**Sus scrofa CBR2 Carbonyl reductase [NADPH] 2**

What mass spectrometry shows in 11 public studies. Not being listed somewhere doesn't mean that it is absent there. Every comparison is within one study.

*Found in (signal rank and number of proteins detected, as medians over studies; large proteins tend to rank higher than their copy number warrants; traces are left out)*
lung  no. 2 of 4600 (1 study)
lung  no. 13 of 4200 (2 studies, 8 to 18)
lung lower lobe  no. 12 of 3200 (1 study)
lung upper lobe  no. 14 of 2900 (1 study)
airway leukocytes  no. 100 of 2400 (1 study)
vocal fold  no. 240 of 1600 (1 study)
maxillary alveolar bone  no. 240 of 430 (1 study)
liver  no. 560 of 1500 (1 study)
liver  no. 1900 of 5600 (1 study)
anterior pituitary cells  no. 2400 of 6400 (1 study)
endometrium  no. 2200 of 5100 (1 study)
granulosa cells  no. 2100 of 3100 (1 study)